**Streptococcus pyogenes strain SP444 proteome after 2 h in human serum versus RPMI 1640**

Streptococcus pyogenes (group A Streptococcus) causes invasive infections, including sepsis, in which it meets human blood. Cells of the clinical isolate SP444 were grown overnight in brain heart infusion broth, pelleted, and resuspended for 2 h at 37 °C either in pooled human serum from multiple donors or in RPMI 1640 medium as a defined comparison. Washed cells were lysed, and their proteins were quantified by label-free SWATH mass spectrometry. Human proteins were excluded from the spectral library.

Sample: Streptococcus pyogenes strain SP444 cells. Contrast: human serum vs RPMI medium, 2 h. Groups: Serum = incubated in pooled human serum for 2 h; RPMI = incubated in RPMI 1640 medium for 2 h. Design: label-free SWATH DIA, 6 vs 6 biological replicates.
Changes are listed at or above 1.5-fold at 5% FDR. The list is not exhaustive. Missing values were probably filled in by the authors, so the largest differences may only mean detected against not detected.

Of 1048 proteins compared, 20 were higher and 13 lower in “Serum” than in “RPMI”.

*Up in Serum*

| Id | Name | Fold | Replicates agreeing |
| --- | --- | --- | --- |
| WP_002988233.1 | formate C-acetyltransferase | 5.7x | 6/6 |
| WP_002987727.1 | low molecular weight phosphotyrosine protein phosphatase | 5.6x | 6/6 |
| WP_002984636.1 | hypothetical protein | 4.7x | 6/6 |
| WP_002993949.1 | HAMP domain-containing histidine kinase | 4x | 5/6 |
| WP_011528594.1 | extracellular solute-binding protein | 3.6x | 6/6 |
| WP_063815425.1 | YSIRK-type signal peptide-containing protein | 3.2x | 6/6 |
| WP_002983622.1 | Holliday junction resolvase RecU | 3x | 6/6 |
| WP_009880865.1 | fructose-6-phosphate aldolase | 2.4x | 6/6 |
| WP_011529069.1 | glycyl radical protein | 2.4x | 6/6 |
| WP_002989808.1 | GMP reductase | 2.1x | 6/6 |
| WP_011528452.1 | streptolysin associated protein SagC | 2.1x | 6/6 |
| WP_002992097.1 | glycerol dehydrogenase | 2.1x | 6/6 |
| WP_002983977.1 | superoxide dismutase | 2x | 6/6 |
| WP_011528299.1 | L-lactate oxidase | 1.9x | 6/6 |
| WP_011528671.1 | NAD-dependent deacetylase | 1.8x | 6/6 |
| WP_021299355.1 | SEC10/PgrA surface exclusion domain-containing protein | 1.6x | 6/6 |
| WP_002985011.1 | DUF1149 family protein | 1.6x | 6/6 |
| WP_121158073.1 | NAD(P)H-dependent oxidoreductase | 1.6x | 6/6 |
| WP_011284617.1 | HAD family hydrolase | 1.5x | 6/6 |
| WP_060388520.1 | glycine cleavage system protein H | 1.5x | 6/6 |

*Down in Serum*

| Gene or accession | Description | Fold | Replicates agreeing |
| --- | --- | --- | --- |
| WP_011528158.1 | HIT family protein | 2.5x | 6/6 |
| WP_021299339.1 | dihydroorotate oxidase | 2.5x | 6/6 |
| WP_002985759.1 | peptide-methionine (S)-S-oxide reductase MsrA | 2.3x | 6/6 |
| WP_011528895.1 | alpha/beta hydrolase | 2.3x | 6/6 |
| WP_011528670.1 | formate--tetrahydrofolate ligase | 2.2x | 6/6 |
| WP_021299452.1 | phosphoribosylamine--glycine ligase | 1.9x | 6/6 |
| WP_011528694.1 | amino acid ABC transporter ATP-binding protein | 1.9x | 6/6 |
| WP_021299445.1 | bifunctional acetaldehyde-CoA/alcohol dehydrogenase | 1.8x | 6/6 |
| WP_011528951.1 | serine hydrolase | 1.8x | 6/6 |
| WP_002986689.1 | 5-(carboxyamino)imidazole ribonucleotide mutase | 1.7x | 6/6 |
| WP_011528252.1 | D-alanyl-D-alanine carboxypeptidase | 1.6x | 6/6 |
| WP_002994306.1 | heavy-metal-associated domain-containing protein | 1.6x | 5/6 |
| WP_002985964.1 | serine/threonine transporter SstT | 1.5x | 6/6 |

In serum, formate C-acetyltransferase (pyruvate formate-lyase) and another glycyl radical protein are higher, as are glycerol dehydrogenase, L-lactate oxidase, superoxide dismutase and SagC, a biosynthetic enzyme for the toxin streptolysin S. Several de novo nucleotide synthesis enzymes are lower, including phosphoribosylamine–glycine ligase, 5-(carboxyamino)imidazole ribonucleotide mutase, formate–tetrahydrofolate ligase and dihydroorotate oxidase, which fits the availability of nucleobases in serum. Serum and RPMI differ in many nutrients at once, so these shifts reflect the whole medium switch rather than any single serum component.